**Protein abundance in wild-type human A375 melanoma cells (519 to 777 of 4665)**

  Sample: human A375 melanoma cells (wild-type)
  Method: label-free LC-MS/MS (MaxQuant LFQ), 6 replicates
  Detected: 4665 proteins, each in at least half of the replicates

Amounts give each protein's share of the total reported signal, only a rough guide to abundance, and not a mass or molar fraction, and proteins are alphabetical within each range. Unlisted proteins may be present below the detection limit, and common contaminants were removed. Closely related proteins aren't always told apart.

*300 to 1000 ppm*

| gene | accession | protein |
| --- | --- | --- |
| APRT | P07741 | Adenine phosphoribosyltransferase |
| BSG | P35613 | Basigin |
| CAD | P27708 | Multifunctional protein CAD |
| CALU | O43852 | Calumenin |
| CAPG | P40121 | Macrophage-capping protein |
| CHORDC1 | Q9UHD1 | Cysteine and histidine-rich domain-containing protein 1 |
| CKAP4 | Q07065 | Cytoskeleton-associated protein 4 |
| DDX17 | Q92841 | Probable ATP-dependent RNA helicase DDX17 |
| EFTUD2 | Q15029 | 116 kDa U5 small nuclear ribonucleoprotein component |
| EIF2S1 | P05198 | Eukaryotic translation initiation factor 2 subunit 1 |
| ESD | P10768 | S-formylglutathione hydrolase |
| EZR | P15311 | Ezrin |
| GSPT1 | P15170 | Eukaryotic peptide chain release factor GTP-binding subunit ERF3A |
| H1-0 | P07305 | Histone H1.0 |
| IPO7 | O95373 | Importin-7 |
| MCM3 | P25205 | DNA replication licensing factor MCM3 |
| NARS1 | O43776 | Asparagine--tRNA ligase, cytoplasmic |
| OLA1 | Q9NTK5 | Obg-like ATPase 1 |
| PDHB | P11177 | Pyruvate dehydrogenase E1 component subunit beta, mitochondrial |
| PFN2 | P35080 | Profilin-2 |
| PSMC3 | P17980 | 26S proteasome regulatory subunit 6A |
| PSME1 | Q06323 | Proteasome activator complex subunit 1 |
| PTMA | P06454 | Prothymosin alpha |
| RALY | Q9UKM9 | RNA-binding protein Raly |
| RBM39 | Q14498 | RNA-binding protein 39 |
| RCC1 | P18754 | Regulator of chromosome condensation |
| RTCB | Q9Y3I0 | RNA-splicing ligase RtcB homolog |
| RTF1 | Q92541 | RNA polymerase-associated protein RTF1 homolog |
| RTN4 | Q9NQC3 | Reticulon-4 |
| SEPTIN9 | Q9UHD8 | Septin-9 |
| SMS | P52788 | Spermine synthase |
| SRM | P19623 | Spermidine synthase |
| TMEM33 | P57088 | Transmembrane protein 33 |
| TOP1 | P11387 | DNA topoisomerase 1 |
| UBE2V2 | Q15819 | Ubiquitin-conjugating enzyme E2 variant 2 |
| UQCRC2 | P22695 | Cytochrome b-c1 complex subunit 2, mitochondrial |
| VDAC3 | Q9Y277 | Non-selective voltage-gated ion channel VDAC3 |

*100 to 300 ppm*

| gene name | protein id | name |
| --- | --- | --- |
| AAAS | Q9NRG9 | Aladin |
| ABCE1 | P61221 | ATP-binding cassette sub-family E member 1 |
| ACP1 | P24666 | Low molecular weight phosphotyrosine protein phosphatase |
| ACTL6A | O96019 | Actin-like protein 6A |
| ACTR2 | P61160 | Actin-related protein 2 |
| ADSL | P30566 | Adenylosuccinate lyase |
| ADSS2 | P30520 | Adenylosuccinate synthetase isozyme 2 |
| AIMP1 | Q12904 | Aminoacyl tRNA synthase complex-interacting multifunctional protein 1 |
| AK2 | P54819 | Adenylate kinase 2, mitochondrial |
| AKR1C1 | Q04828 | Aldo-keto reductase family 1 member C1 |
| AKR1D1 | P51857 | Aldo-keto reductase family 1 member D1 |
| ALDH18A1 | P54886 | Delta-1-pyrroline-5-carboxylate synthase |
| ALDH3A1 | P30838 | Aldehyde dehydrogenase, dimeric NADP-preferring |
| ALDH7A1 | P49419 | Alpha-aminoadipic semialdehyde dehydrogenase |
| ANP32E | Q9BTT0 | Acidic leucine-rich nuclear phosphoprotein 32 family member E |
| ANXA11 | P50995 | Annexin A11 |
| AP1B1 | Q10567 | AP-1 complex subunit beta-1 |
| APEX1 | P27695 | DNA repair nuclease/redox regulator APEX1 |
| ARCN1 | P48444 | Coatomer subunit delta |
| ARHGAP1 | Q07960 | Rho GTPase-activating protein 1 |
| ARPC1B | O15143 | Actin-related protein 2/3 complex subunit 1B |
| ARPC2 | O15144 | Actin-related protein 2/3 complex subunit 2 |
| ARPC4 | P59998 | Actin-related protein 2/3 complex subunit 4 |
| ASNS | P08243 | Asparagine synthetase [glutamine-hydrolyzing] |
| ATAD3A | Q9NVI7 | ATPase family AAA domain-containing protein 3A |
| ATP1B3 | P54709 | Sodium/potassium-transporting ATPase subunit beta-3 |
| ATP2A2 | P16615 | Sarcoplasmic/endoplasmic reticulum calcium ATPase 2 |
| ATP2B1 | P20020 | Plasma membrane calcium-transporting ATPase 1 |
| ATP5MF | P56134 | ATP synthase F(0) complex subunit f, mitochondrial |
| ATP6V1A | P38606 | V-type proton ATPase catalytic subunit A |
| ATPAF1 | Q5TC12 | ATP synthase mitochondrial F1 complex assembly factor 1 |
| BCAP31 | P51572 | B-cell receptor-associated protein 31 |
| BOLA2 | Q9H3K6 | BolA-like protein 2 |
| CA2 | P00918 | Carbonic anhydrase 2 |
| CAPRIN1 | Q14444 | Caprin-1 |
| CARHSP1 | Q9Y2V2 | Calcium-regulated heat-stable protein 1 |
| CDK1 | P06493 | Cyclin-dependent kinase 1 |
| CHCHD3 | Q9NX63 | MICOS complex subunit MIC19 |
| CIP2A | Q8TCG1 | Protein CIP2A |
| CNN3 | Q15417 | Calponin-3 |
| COPA | P53621 | Coatomer subunit alpha |
| COPB1 | P53618 | Coatomer subunit beta |
| COPG1 | Q9Y678 | Coatomer subunit gamma-1 |
| CORO1A | P31146 | Coronin-1A |
| CORO1C | Q9ULV4 | Coronin-1C |
| CPSF6 | Q16630 | Cleavage and polyadenylation specificity factor subunit 6 |
| CRIP2 | P52943 | Cysteine-rich protein 2 |
| CSNK2A1/CSNK2A3 | P68400 | Casein kinase II subunit alpha |
| CTNND1 | O60716 | Catenin delta-1 |
| CTPS1 | P17812 | CTP synthase 1 |
| CTSC | P53634 | Dipeptidyl peptidase 1 |
| CTSZ | Q9UBR2 | Cathepsin Z |
| CTTN | Q14247 | Src substrate cortactin |
| CWC15 | Q9P013 | Spliceosome-associated protein CWC15 homolog |
| CYC1 | P08574 | Cytochrome c1, heme protein, mitochondrial |
| CYRIB | Q9NUQ9 | CYFIP-related Rac1 interactor B |
| DAZAP1 | Q96EP5 | DAZ-associated protein 1 |
| DBN1 | Q16643 | Drebrin |
| DDB1 | Q16531 | DNA damage-binding protein 1 |
| DDX6 | P26196 | Probable ATP-dependent RNA helicase DDX6 |
| DEK | P35659 | Protein DEK |
| DFFA | O00273 | DNA fragmentation factor subunit alpha |
| DKC1 | O60832 | H/ACA ribonucleoprotein complex subunit DKC1 |
| DNAJA1 | P31689 | DnaJ homolog subfamily A member 1 |
| DTYMK | P23919 | Thymidylate kinase |
| DYNC1H1 | Q14204 | Cytoplasmic dynein 1 heavy chain 1 |
| ECH1 | Q13011 | Delta(3,5)-Delta(2,4)-dienoyl-CoA isomerase, mitochondrial |
| EIF1AX/EIF1AY | P47813 | Eukaryotic translation initiation factor 1A, X-chromosomal |
| EIF2S2 | P20042 | Eukaryotic translation initiation factor 2 subunit 2 |
| EIF3E | P60228 | Eukaryotic translation initiation factor 3 subunit E |
| EIF3F | O00303 | Eukaryotic translation initiation factor 3 subunit F |
| EIF3H | O15372 | Eukaryotic translation initiation factor 3 subunit H |
| EIF3J | O75822 | Eukaryotic translation initiation factor 3 subunit J |
| EIF3K | Q9UBQ5 | Eukaryotic translation initiation factor 3 subunit K |
| EIF3L | Q9Y262 | Eukaryotic translation initiation factor 3 subunit L |
| EIF3M | Q7L2H7 | Eukaryotic translation initiation factor 3 subunit M |
| EIF4B | P23588 | Eukaryotic translation initiation factor 4B |
| EIF4E | P06730 | Eukaryotic translation initiation factor 4E |
| EIF4G1 | Q04637 | Eukaryotic translation initiation factor 4 gamma 1 |
| ENO2 | P09104 | Gamma-enolase |
| EPB41L2 | O43491 | Band 4.1-like protein 2 |
| EPHX1 | P07099 | Epoxide hydrolase 1 |
| EWSR1 | Q01844 | RNA-binding protein EWS |
| FARSB | Q9NSD9 | Phenylalanine--tRNA ligase beta subunit |
| FBLL1 | A6NHQ2 | RNA 2'-O-methyltransferase FBLL1 |
| FDPS | P14324 | Farnesyl pyrophosphate synthase |
| FLOT2 | Q14254 | Flotillin-2 |
| FTSJ3 | Q8IY81 | pre-rRNA 2'-O-ribose RNA methyltransferase FTSJ3 |
| FUBP3 | Q96I24 | Far upstream element-binding protein 3 |
| GATD3 | P0DPI2 | Glutamine amidotransferase-like class 1 domain-containing protein 3, mitochondrial |
| GLO1 | Q04760 | Lactoylglutathione lyase |
| GLOD4 | Q9HC38 | Glyoxalase domain-containing protein 4 |
| GNAI2 | P04899 | Guanine nucleotide-binding protein G(i) subunit alpha-2 |
| GNB1 | P62873 | Guanine nucleotide-binding protein G(I)/G(S)/G(T) subunit beta-1 |
| GOT1 | P17174 | Aspartate aminotransferase, cytoplasmic |
| GRHPR | Q9UBQ7 | Glyoxylate reductase/hydroxypyruvate reductase |
| GSR | P00390 | Glutathione reductase, mitochondrial |
| GTF2I | P78347 | General transcription factor II-I |
| GTPBP4 | Q9BZE4 | GTP-binding protein 4 |
| H1-10 | Q92522 | Histone H1.10 |
| H2AC6/H2AC25/H2AC4 | Q93077 | Histone H2A type 1-C |
| H2AX | P16104 | Histone H2AX |
| HACD3 | Q9P035 | Very-long-chain (3R)-3-hydroxyacyl-CoA dehydratase 3 |
| HADHB | P55084 | Trifunctional enzyme subunit beta, mitochondrial |
| HDAC2 | Q92769 | Histone deacetylase 2 |
| HDHD5 | Q9BXW7 | Haloacid dehalogenase-like hydrolase domain-containing 5 |
| HINT1 | P49773 | Adenosine 5'-monophosphoramidase HINT1 |
| HLA-DRA | P01903 | HLA class II histocompatibility antigen, DR alpha chain |
| HMGA1 | P17096 | High mobility group protein HMG-I/HMG-Y |
| HNRNPUL2 | Q1KMD3 | Heterogeneous nuclear ribonucleoprotein U-like protein 2 |
| HSD17B12 | Q53GQ0 | Very-long-chain 3-oxoacyl-CoA reductase |
| HSD17B4 | P51659 | Peroxisomal multifunctional enzyme type 2 |
| IDH1 | O75874 | Isocitrate dehydrogenase [NADP] cytoplasmic |
| IDH3A | P50213 | Isocitrate dehydrogenase [NAD] subunit alpha, mitochondrial |
| IMMT | Q16891 | MICOS complex subunit MIC60 |
| ITGB1 | P05556 | Integrin beta-1 |
| KPNA2 | P52292 | Importin subunit alpha-1 |
| KRT7 | P08729 | Keratin, type II cytoskeletal 7 |
| LAMP1 | P11279 | Lysosome-associated membrane glycoprotein 1 |
| LAMP2 | P13473 | Lysosome-associated membrane glycoprotein 2 |
| LARS1 | Q9P2J5 | Leucine--tRNA ligase, cytoplasmic |
| LASP1 | Q14847 | LIM and SH3 domain protein 1 |
| LONP1 | P36776 | Lon protease homolog, mitochondrial |
| LTA4H | P09960 | Leukotriene A-4 hydrolase |
| MAPRE1 | Q15691 | Microtubule-associated protein RP/EB family member 1 |
| MARS1 | P56192 | Methionine--tRNA ligase, cytoplasmic |
| MCM4 | P33991 | DNA replication licensing factor MCM4 |
| MCM6 | Q14566 | DNA replication licensing factor MCM6 |
| MCM7 | P33993 | DNA replication licensing factor MCM7 |
| MOGS | Q13724 | Mannosyl-oligosaccharide glucosidase |
| MTCH2 | Q9Y6C9 | Mitochondrial carrier homolog 2 |
| MTHFD2 | P13995 | Bifunctional methylenetetrahydrofolate dehydrogenase/cyclohydrolase, mitochondrial |
| MTREX | P42285 | Exosome RNA helicase MTR4 |
| MYH10 | P35580 | Myosin-10 |
| NANS | Q9NR45 | N-acetylneuraminate-9-phosphate synthase |
| NAXE | Q8NCW5 | NAD(P)H-hydrate epimerase |
| NDUFS1 | P28331 | NADH-ubiquinone oxidoreductase 75 kDa subunit, mitochondrial |
| NEDD8 | Q15843 | Ubiquitin-like protein NEDD8 |
| NOLC1 | Q14978 | Nucleolar and coiled-body phosphoprotein 1 |
| NOP2 | P46087 | 28S rRNA (cytosine(4447)-C(5))-methyltransferase |
| NOP56 | O00567 | Nucleolar protein 56 |
| NOP58 | Q9Y2X3 | Nucleolar protein 58 |
| NPEPPS | P55786 | Puromycin-sensitive aminopeptidase |
| NUDT21 | O43809 | Cleavage and polyadenylation specificity factor subunit 5 |
| NUTF2 | P61970 | Nuclear transport factor 2 |
| NXF1 | Q9UBU9 | Nuclear RNA export factor 1 |
| PCNP | Q8WW12 | PEST proteolytic signal-containing nuclear protein |
| PDCD6 | O75340 | Programmed cell death protein 6 |
| PFAS | O15067 | Phosphoribosylformylglycinamidine synthase |
| PLOD1 | Q02809 | Procollagen-lysine,2-oxoglutarate 5-dioxygenase 1 |
| PLS3 | P13797 | Plastin-3 |
| PNP | P00491 | Purine nucleoside phosphorylase |
| PPA1 | Q15181 | Inorganic pyrophosphatase |
| PPM1G | O15355 | Protein phosphatase 1G |
| PPP1CB | P62140 | Serine/threonine-protein phosphatase PP1-beta catalytic subunit |
| PPP2R1A | P30153 | Serine/threonine-protein phosphatase 2A 65 kDa regulatory subunit A alpha isoform |
| PRKAR1A | P10644 | cAMP-dependent protein kinase type I-alpha regulatory subunit |
| PRPF8 | Q6P2Q9 | Pre-mRNA-processing-splicing factor 8 |
| PSMB2 | P49721 | Proteasome subunit beta type-2 |
| PSMB7 | Q99436 | Proteasome subunit beta type-7 |
| PSMC1 | P62191 | 26S proteasome regulatory subunit 4 |
| PSMC4 | P43686 | 26S proteasome regulatory subunit 6B |
| PSMC6 | P62333 | 26S proteasome regulatory subunit 10B |
| PSMD14 | O00487 | 26S proteasome non-ATPase regulatory subunit 14 |
| PSMD7 | P51665 | 26S proteasome non-ATPase regulatory subunit 7 |
| PSMD8 | P48556 | 26S proteasome non-ATPase regulatory subunit 8 |
| PUF60 | Q9UHX1 | Poly(U)-binding-splicing factor PUF60 |
| QARS1 | P47897 | Glutamine--tRNA ligase |
| RAB14 | P61106 | Ras-related protein Rab-14 |
| RAB2A | P61019 | Ras-related protein Rab-2A |
| RAC1/RAC2 | P63000 | Ras-related C3 botulinum toxin substrate 1 |
| RBM3 | P98179 | RNA-binding protein 3 |
| RNH1 | P13489 | Ribonuclease inhibitor |
| RPA1 | P27694 | Replication protein A 70 kDa DNA-binding subunit |
| RPA2 | P15927 | Replication protein A 32 kDa subunit |
| RPL22L1 | Q6P5R6 | Ribosomal protein eL22-like |
| S100A6 | P06703 | Protein S100-A6 |
| SERPINE2 | P07093 | Glia-derived nexin |
| SF1 | Q15637 | Splicing factor 1 |
| SF3A2 | Q15428 | Splicing factor 3A subunit 2 |
| SF3B2 | Q13435 | Splicing factor 3B subunit 2 |
| SLC1A5 | Q15758 | Neutral amino acid transporter B(0) |
| SMC1A | Q14683 | Structural maintenance of chromosomes protein 1A |
| SNRNP70 | P08621 | U1 small nuclear ribonucleoprotein 70 kDa |
| SNRPA | P09012 | U1 small nuclear ribonucleoprotein A |
| SNRPA1 | P09661 | U2 small nuclear ribonucleoprotein A' |
| SNRPD2 | P62316 | Small nuclear ribonucleoprotein Sm D2 |
| SPTBN1 | Q01082 | Spectrin beta chain, non-erythrocytic 1 |
| SRP72 | O76094 | Signal recognition particle subunit SRP72 |
| SRPRB | Q9Y5M8 | Signal recognition particle receptor subunit beta |
| SRRM1 | Q8IYB3 | Serine/arginine repetitive matrix protein 1 |
| SRSF9 | Q13242 | Serine/arginine-rich splicing factor 9 |
| STOML2 | Q9UJZ1 | Stomatin-like protein 2, mitochondrial |
| SUCLG1 | P53597 | Succinate--CoA ligase [ADP/GDP-forming] subunit alpha, mitochondrial |
| SUPT16H | Q9Y5B9 | FACT complex subunit SPT16 |
| SYNE1 | Q8NF91 | Nesprin-1 |
| TALDO1 | P37837 | Transaldolase |
| TARDBP | Q13148 | TAR DNA-binding protein 43 |
| TECR | Q9NZ01 | Very-long-chain enoyl-CoA reductase |
| TFG | Q92734 | Protein TFG |
| TIMM44 | O43615 | Mitochondrial import inner membrane translocase subunit TIM44 |
| TIMM50 | Q3ZCQ8 | Mitochondrial import inner membrane translocase subunit TIM50 |
| TNPO1 | Q92973 | Transportin-1 |
| TOMM40 | O96008 | Mitochondrial import receptor subunit TOM40 homolog |
| TPM4 | P67936 | Tropomyosin alpha-4 chain |
| TRA2B | P62995 | Transformer-2 protein homolog beta |
| TRAP1 | Q12931 | Heat shock protein 75 kDa, mitochondrial |
| TRIM25 | Q14258 | E3 ubiquitin/ISG15 ligase TRIM25 |
| TSN | Q15631 | Translin |
| TWF2 | Q6IBS0 | Twinfilin-2 |
| UBA2 | Q9UBT2 | SUMO-activating enzyme subunit 2 |
| UBAP2L | Q14157 | Ubiquitin-associated protein 2-like |
| UBE2L3/UBE2L5 | P68036 | Ubiquitin-conjugating enzyme E2 L3 |
| UBE2M | P61081 | NEDD8-conjugating enzyme Ubc12 |
| UBQLN1 | Q9UMX0 | Ubiquilin-1 |
| UMPS | P11172 | Uridine 5'-monophosphate synthase |
| UPF1 | Q92900 | Regulator of nonsense transcripts 1 |
| UQCRFS1/UQCRFS1P1 | P47985 | Cytochrome b-c1 complex subunit Rieske, mitochondrial |
| VAT1 | Q99536 | Synaptic vesicle membrane protein VAT-1 homolog |
| VCL | P18206 | Vinculin |
| VPS35 | Q96QK1 | Vacuolar protein sorting-associated protein 35 |
| ZC3H15 | Q8WU90 | Zinc finger CCCH domain-containing protein 15 |